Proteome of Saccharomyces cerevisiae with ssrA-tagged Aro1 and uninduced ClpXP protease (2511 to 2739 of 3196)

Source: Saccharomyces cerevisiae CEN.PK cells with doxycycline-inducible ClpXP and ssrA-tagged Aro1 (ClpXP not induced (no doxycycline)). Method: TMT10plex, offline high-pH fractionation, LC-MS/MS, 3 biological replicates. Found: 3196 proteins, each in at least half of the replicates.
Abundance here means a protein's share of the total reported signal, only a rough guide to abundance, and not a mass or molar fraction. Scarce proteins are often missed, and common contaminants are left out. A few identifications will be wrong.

gene,accession,description,abundance (ppm),seen in
ALG9,P53868,"Alpha-1,2-mannosyltransferase ALG9",42,3/3
ISC1,P40015,Inositol phosphosphingolipids phospholipase C,42,3/3
PMT3,P47190,Dolichyl-phosphate-mannose--protein mannosyltransferase 3,42,2/3
SFH1,Q06168,Chromatin structure-remodeling complex subunit SFH1,42,3/3
CWC27,Q02770,Peptidyl-prolyl isomerase CWC27,42,3/3
YGR117C,P53270,Uncharacterized protein YGR117C,41,2/3
TRS85,P46944,Trafficking protein particle complex III-specific subunit 85,41,2/3
ADH5,P38113,Alcohol dehydrogenase 5,41,3/3
CCH1,P50077,Calcium-channel protein CCH1,41,3/3
APM3,P38153,AP-3 complex subunit mu,41,2/3
LMO1,Q07799,ELMO family protein LMO1,41,3/3
IGO1,P53897,mRNA stability protein IGO1,41,2/3
MPE1,P35728,Protein MPE1,41,3/3
MRP10,O75012,Small ribosomal subunit protein mS37,41,3/3
DIA4,P38705,"Serine--tRNA ligase, mitochondrial",41,3/3
SET3,P36124,SET domain-containing protein 3,41,3/3
DMA1,P38823,E3 ubiquitin-protein ligase DMA1,41,3/3
BAP2,P38084,Leu/Val/Ile amino-acid permease,41,3/3
JJJ1,P53863,J protein JJJ1,41,3/3
ATP15,P21306,"ATP synthase subunit epsilon, mitochondrial",41,3/3
VPS34,P22543,Phosphatidylinositol 3-kinase VPS34,41,3/3
GRX1,P25373,Glutaredoxin-1,41,3/3
PRP38,Q00723,Pre-mRNA-splicing factor 38,40,3/3
DUF1,Q99247,DUB-associated factor 1,40,3/3
CYT2,Q00873,Holocytochrome-c1 synthase,40,3/3
PUS9,Q12069,"tRNA pseudouridine(32) synthase, mitochondrial",40,3/3
YHL017W,P38745,Uncharacterized membrane protein YHL071W,40,3/3
MRS1,P07266,Mitochondrial RNA-splicing protein MRS1,40,3/3
DPB2,P24482,DNA polymerase epsilon subunit B,40,3/3
VTC5,P38966,Vacuole transporter chaperone complex subunit 5,40,2/3
LCP5,P40079,U3 small nucleolar ribonucleoprotein protein LCP5,40,3/3
THP1,Q08231,Nuclear mRNA export protein THP1,40,3/3
GAL11,P19659,Mediator of RNA polymerase II transcription subunit 15,40,3/3
TAZ1,Q06510,Tafazzin,40,3/3
ART5,P53244,Arrestin-related trafficking adapter 5,40,3/3
VPS52,P39904,Vacuolar protein sorting-associated protein 52,40,3/3
PBN1,P25580,Protein PBN1,40,3/3
YNR034W-A,Q3E841,Uncharacterized protein YNR034W-A,40,3/3
RTC4,P53850,Restriction of telomere capping protein 4,40,3/3
TAM41,P53230,"Phosphatidate cytidylyltransferase, mitochondrial",40,3/3
CYT1,P07143,"Cytochrome c1, heme protein, mitochondrial",39,3/3
RMP1,Q12530,Ribonuclease MRP protein subunit RMP1,39,2/3
SYS1,P41544,Protein SYS1,39,2/3
OPY1,P38271,Pleckstrin homology domain protein OPY1,39,3/3
NMA2,P53204,Nicotinamide/nicotinic acid mononucleotide adenylyltransferase 2,39,3/3
OKP1,P53298,Inner kinetochore subunit OKP1,39,3/3
TMS1,Q12116,Membrane protein TMS1,39,2/3
HMF1,P40037,Protein HMF1,39,3/3
RDS3,Q06835,Pre-mRNA-splicing factor RDS3,39,3/3
CAB1,Q04430,Pantothenate kinase CAB1,39,2/3
GPX2,P38143,Glutathione peroxidase-like peroxiredoxin 2,39,3/3
CBF2,P32504,Centromere DNA-binding protein complex CBF3 subunit A,39,2/3
BNR1,P40450,BNI1-related protein 1,39,3/3
URN1,Q06525,Pre-mRNA-splicing factor URN1,39,3/3
SLN1,P39928,Osmosensing histidine protein kinase SLN1,39,3/3
RPP2A,P05319,Large ribosomal subunit protein P2A,39,3/3
CDC31,P06704,Cell division control protein 31,39,3/3
REX3,Q12090,RNA exonuclease 3,39,3/3
LCB1,P25045,Serine palmitoyltransferase 1,39,3/3
COX20,Q04935,"Cytochrome c oxidase assembly protein COX20, mitochondrial",39,3/3
KSP1,P38691,Serine/threonine-protein kinase KSP1,39,3/3
RSM24,Q03976,Small ribosomal subunit protein mS35,39,3/3
CPR8,P53728,Peptidyl-prolyl cis-trans isomerase CYP8,39,3/3
SAD1,P43589,Pre-mRNA-splicing factor SAD1,38,2/3
OCA2,P53949,Tyrosine-protein phosphatase-like protein OCA2,38,3/3
RHO4,Q00246,GTP-binding protein RHO4,38,3/3
TDA5,Q06417,Uncharacterized oxidoreductase TDA5,38,3/3
YEL043W,P32618,Uncharacterized protein YEL043W,38,2/3
YML119W,Q03208,Uncharacterized protein YML119W,38,2/3
CDC4,P07834,Cell division control protein 4,38,3/3
SOV1,Q04748,"Protein SOV1, mitochondrial",38,3/3
DRN1,P53255,CWF19-like protein DRN1,38,3/3
PPS1,P38148,Dual specificity protein phosphatase PPS1,38,3/3
RAF1,Q06891,Trans-acting factor D,38,3/3
YNL095C,P53932,Uncharacterized transporter YNL095C,38,3/3
MRPL15,P36523,Large ribosomal subunit protein mL57,38,3/3
TRS23,Q03784,Trafficking protein particle complex subunit 23,38,3/3
CIN1,P40987,Chromosome instability protein 1,38,3/3
MET1,P36150,Uroporphyrinogen-III C-methyltransferase,37,3/3
CAK1,P43568,Serine/threonine-protein kinase CAK1,37,2/3
MTM1,P53320,Mitochondrial carrier protein MTM1,37,3/3
ALK1,P43633,Serine/threonine-protein kinase Haspin homolog ALK1,37,3/3
RRP45,Q05636,Exosome complex component RRP45,37,3/3
GLC3,P32775,"1,4-alpha-glucan-branching enzyme",37,3/3
ERG7,P38604,Lanosterol synthase ERG7,37,2/3
ALG3,P38179,"Dol-P-Man:Man(5)GlcNAc(2)-PP-Dol alpha-1,3-mannosyltransferase",37,3/3
ECM5,Q03214,Protein ECM5,37,3/3
VNX1,P42839,Low affinity vacuolar monovalent cation/H(+) antiporter,37,3/3
DIA2,Q08496,Protein DIA2,37,3/3
DUS4,Q06063,tRNA-dihydrouridine(20a/20b) synthase [NAD(P)+],37,3/3
ATG11,Q12527,Autophagy-related protein 11,37,2/3
TBS1,P38114,Uncharacterized transcriptional regulatory protein TBS1,36,3/3
SNT1,P25357,Probable DNA-binding protein SNT1,36,3/3
NBP1,P52919,NAP1-binding protein,36,3/3
BAP3,P41815,Valine amino-acid permease,36,3/3
LDO16,P40219,Lipid droplet organization protein LDO16,36,3/3
YFR045W,P43617,Uncharacterized mitochondrial carrier YFR045W,36,2/3
HSP42,Q12329,Heat shock protein 42,36,3/3
MRX10,Q05648,MIOREX complex component 10,36,3/3
AI2,P03876,Putative COX1/OXI3 intron 2 protein,36,3/3
BRR6,P53062,Nucleus export protein BRR6,36,2/3
USE1,P53146,Protein transport protein USE1,36,3/3
SNZ1,Q03148,Pyridoxal 5'-phosphate synthase subunit SNZ1,36,3/3
ULS1,Q08562,ATP-dependent helicase ULS1,36,2/3
MSB3,P48566,GTPase-activating protein GYP3,36,3/3
RSM10,Q03201,Small ribosomal subunit protein uS10m,36,3/3
GPI16,P38875,GPI transamidase component GPI16,36,3/3
YAP3,P38749,AP-1-like transcription factor YAP3,36,2/3
SDS3,P40505,Transcriptional regulatory protein SDS3,36,3/3
ATX2,Q12067,Metal homeostasis factor ATX2,36,2/3
YLR177W,Q06251,Uncharacterized protein YLR177W,36,2/3
RNH201,P53942,Ribonuclease H2 subunit A,36,2/3
MSP1,P28737,Outer mitochondrial transmembrane helix translocase,36,3/3
PRP40,P33203,Pre-mRNA-processing protein PRP40,36,3/3
IMD2,P38697,Inosine-5'-monophosphate dehydrogenase 2,36,2/3
JIP4,Q03361,Uncharacterized protein JIP4,36,3/3
UGA3,P26370,Transcriptional activator protein UGA3,36,3/3
BUL2,Q03758,Ubiquitin ligase-binding protein BUL2,36,3/3
YND1,P40009,Golgi apyrase,36,3/3
ODC1,Q03028,Mitochondrial 2-oxodicarboxylate carrier 1,36,3/3
MED7,Q08278,Mediator of RNA polymerase II transcription subunit 7,35,3/3
RRG8,Q06109,"Required for respiratory growth protein 8, mitochondrial",35,3/3
RHO5,P53879,GTP-binding protein RHO5,35,2/3
ATP6,P00854,ATP synthase subunit a,35,3/3
ILV6,P25605,"Acetolactate synthase small subunit, mitochondrial",35,3/3
CDC13,P32797,Cell division control protein 13,35,3/3
IZH1,Q03419,ADIPOR-like receptor IZH1,35,3/3
KCC4,P25389,Probable serine/threonine-protein kinase KCC4,35,3/3
TGS1,Q12052,Trimethylguanosine synthase,35,3/3
ADD37,Q03233,Alpha1-proteinase inhibitor-degradation deficient protein 37,35,3/3
MIT1,P40002,Transcriptional regulator MIT1,35,3/3
GTF1,P53260,"Glutamyl-tRNA(Gln) amidotransferase subunit F, mitochondrial",35,3/3
KKQ8,P36004,Probable serine/threonine-protein kinase KKQ8,35,3/3
ERD1,P16151,Protein ERD1,35,2/3
ISN1,Q99312,IMP-specific 5'-nucleotidase 1,35,3/3
AEP1,P32493,"ATPase expression protein 1, mitochondrial",35,3/3
PUP3,P25451,Proteasome subunit beta type-3,35,3/3
NSI1,Q12457,RNA polymerase I termination factor,35,3/3
YKU70,P32807,ATP-dependent DNA helicase II subunit 1,34,3/3
FCP1,Q03254,RNA polymerase II subunit A C-terminal domain phosphatase,34,3/3
ATP12,P22135,"Protein ATP12, mitochondrial",34,3/3
SSU72,P53538,RNA polymerase II subunit A C-terminal domain phosphatase SSU72,34,3/3
MRL1,Q06815,Mannose 6-phosphate receptor-like protein 1,34,3/3
NUS1,Q12063,Dehydrodolichyl diphosphate synthase complex subunit NUS1,34,3/3
SPC105,P53148,Outer kinetochore KNL1 complex subunit SPC105,34,3/3
UBP16,Q02863,Ubiquitin carboxyl-terminal hydrolase 16,34,3/3
SRL2,Q12020,Protein SRL2,34,3/3
DBP1,P24784,ATP-dependent RNA helicase DBP1,34,3/3
PTC2,P39966,Protein phosphatase 2C homolog 2,34,3/3
EAR1,Q03212,Protein EAR1,34,2/3
CCZ1,P38273,Vacuolar fusion protein CCZ1,34,3/3
ENT4,Q07872,Epsin-4,34,3/3
MME1,Q03829,Mitochondrial magnesium exporter 1,34,3/3
SAM50,P53969,Sorting assembly machinery 50 kDa subunit,33,3/3
SMD1,Q02260,Small nuclear ribonucleoprotein Sm D1,33,3/3
CBT1,P36038,Cytochrome b termination protein 1,33,3/3
STB6,P36085,Protein STB6,33,2/3
TOF2,Q02208,Topoisomerase 1-associated factor 2,33,3/3
YDR476C,Q03362,Uncharacterized protein YDR476C,33,3/3
YOL036W,Q08206,Uncharacterized protein YOL036W,33,3/3
PHR1,P05066,"Deoxyribodipyrimidine photo-lyase, mitochondrial",33,2/3
MPO1,P25338,2-hydroxy-palmitic acid dioxygenase MPO1,33,3/3
APA1,P16550,Protein APA1,33,2/3
MUB1,Q03162,MYND-type zinc finger protein MUB1,33,3/3
KRE5,P22023,Killer toxin-resistance protein 5,33,3/3
SCP1,Q08873,Transgelin,33,3/3
MKK1,P32490,MAP kinase kinase MKK1/SSP32,33,3/3
EAF1,Q06337,Chromatin modification-related protein EAF1,33,3/3
YJR098C,P47139,Uncharacterized protein YJR098C,33,3/3
FCF1,Q05498,rRNA-processing protein FCF1,33,3/3
SPT3,P06844,SAGA complex subunit SPT3,33,3/3
PEX8,P53248,Peroxisomal biogenesis factor 8,33,3/3
SBE22,P38814,Protein SBE22,33,3/3
MPT5,P39016,Suppressor protein MPT5,33,2/3
ARD1,P07347,N-terminal acetyltransferase A complex catalytic subunit ARD1,33,3/3
TAF10,Q12030,SAGA complex/transcription factor TFIID complex subunit TAF10,33,3/3
GPM2,Q12008,Phosphoglycerate mutase 2,32,2/3
MLH2,Q07980,DNA mismatch repair protein MLH2,32,3/3
LAM1,P38851,Membrane-anchored lipid-binding protein LAM1,32,3/3
PFY1,P07274,Profilin,32,3/3
NPR2,P39923,Nitrogen permease regulator 2,32,3/3
LYS14,P40971,Lysine biosynthesis regulatory protein LYS14,32,3/3
VMA9,Q3E7B6,V-type proton ATPase subunit e,32,2/3
CST6,P40535,ATF/CREB activator 2,32,3/3
RPB3,P16370,DNA-directed RNA polymerase II subunit RPB3,32,3/3
PLP2,Q12017,Phosducin-like protein 2,32,3/3
STR2,P47164,Cystathionine gamma-synthase,32,3/3
OAF3,P36023,Oleate activated transcription factor 3,32,3/3
PRP31,P49704,Pre-mRNA-processing factor 31,32,3/3
ESP1,Q03018,Separin,32,3/3
APC4,Q04601,Anaphase-promoting complex subunit 4,32,3/3
MIG2,P53035,Regulatory protein MIG2,32,3/3
PDR17,P53844,Phosphatidylinositol transfer protein PDR17,31,3/3
UGO1,Q03327,Mitochondrial fusion and transport protein UGO1,31,2/3
CCS1,P40202,Superoxide dismutase 1 copper chaperone,31,3/3
MST28,P39552,Multicopy suppressor of SEC21 protein 28,31,3/3
AIM46,P38885,"Altered inheritance of mitochondria protein 46, mitochondrial",31,3/3
PTH2,P34222,Peptidyl-tRNA hydrolase 2,31,3/3
BEM3,P32873,GTPase-activating protein BEM3,31,2/3
FSH1,P38777,Family of serine hydrolases 1,31,3/3
TUS1,Q06412,Rho1 guanine nucleotide exchange factor TUS1,31,3/3
PKP1,P40530,"[Pyruvate dehydrogenase (acetyl-transferring)] kinase 1, mitochondrial",31,3/3
CDC7,P06243,Cell division control protein 7,31,2/3
UTP13,Q05946,U3 small nucleolar RNA-associated protein 13,31,3/3
IRC20,Q06554,Uncharacterized ATP-dependent helicase IRC20,31,3/3
YLR413W,Q06689,Cell membrane protein YLR413W,31,3/3
SCS3,P53012,Acyl-coenzyme A diphosphatase SCS3,31,3/3
PDB1,P32473,"Pyruvate dehydrogenase E1 component subunit beta, mitochondrial",31,2/3
RTK1,Q12100,Probable serine/threonine-protein kinase RTK1,31,3/3
TMA23,Q03525,Protein TMA23,31,3/3
ATR1,P13090,Aminotriazole resistance protein,31,3/3
YPR071W,Q12346,Uncharacterized membrane protein YPR071W,31,3/3
ORC2,P32833,Origin recognition complex subunit 2,30,3/3
TGL5,Q12043,Triacylglycerol lipase 5,30,3/3
MEF2,P39677,"Ribosome-releasing factor 2, mitochondrial",30,3/3
RRB1,Q04225,Ribosome assembly protein RRB1,30,2/3
KEX2,P13134,Kexin,30,2/3
PFA4,Q12006,Palmitoyltransferase PFA4,30,2/3
LCD1,Q04377,DNA damage checkpoint protein LCD1,30,3/3
YNL035C,P53962,Uncharacterized WD repeat-containing protein YNL035C,30,3/3
YPL109C,Q02981,"ABC1 family protein YPL109C, mitochondrial",30,3/3
CWC25,P53854,Pre-mRNA-splicing factor CWC25,30,3/3
GYP6,P32806,GTPase-activating protein GYP6,30,3/3
KEX1,P09620,Pheromone-processing carboxypeptidase KEX1,30,3/3
VPS41,P38959,Vacuolar protein sorting-associated protein 41,30,3/3
DAS1,P47005,F-box protein DAS1,30,2/3
MMS2,P53152,Ubiquitin-conjugating enzyme variant MMS2,30,3/3
EFM2,P38347,Protein-lysine N-methyltransferase EFM2,30,3/3
ARP8,Q12386,Actin-like protein ARP8,30,3/3